Methylated-DNA--protein-cysteine methyltransferase (ogt) in Mycobacterium tuberculosis [P9WJW5]

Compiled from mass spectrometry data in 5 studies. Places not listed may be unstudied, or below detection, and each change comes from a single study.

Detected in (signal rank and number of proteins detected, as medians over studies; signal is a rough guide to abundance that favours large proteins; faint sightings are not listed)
  cultured cells: rank 750 of 2500 (4 studies, 200 to 1300)

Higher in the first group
  corramycin (0.125x MIC, 5 d) vs DMSO, in Mycobacterium tuberculosis H37Ra cells grown in 7H9 medium with OADC: 3.7x (n=4)

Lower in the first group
  zinc-limited vs zinc-replete medium, in Mycobacterium tuberculosis H37Rv cultures in Sauton's medium: 2.5x (n=3)